Zea mays ZEAMMB73_Zm00001d044250 – Carbamoyl-phosphate synthase large chain chloroplastic

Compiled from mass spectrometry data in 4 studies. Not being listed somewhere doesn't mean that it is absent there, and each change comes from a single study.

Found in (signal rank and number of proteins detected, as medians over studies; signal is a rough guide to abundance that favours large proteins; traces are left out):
- root; no. 700 of 2200 (1 study)
- leaf; no. 590 of 1500 (1 study)

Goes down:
- roots of popcorn inbred line L80 (low nitrogen use efficiency) at V6 stage; low nitrogen (10% N) vs high nitrogen (100% N): quantified only in L80 high N (n=3)

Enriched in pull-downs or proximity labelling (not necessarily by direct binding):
- streptavidin pull-downs from shoot apices of maize plants treated with biotin vs streptavidin pull-downs from shoot apices of maize non-transgenic plants treated with biotin; FEA3-TurboID pull-down vs non-transgenic pull-down: quantified only in FEA3-Turbo (n=3)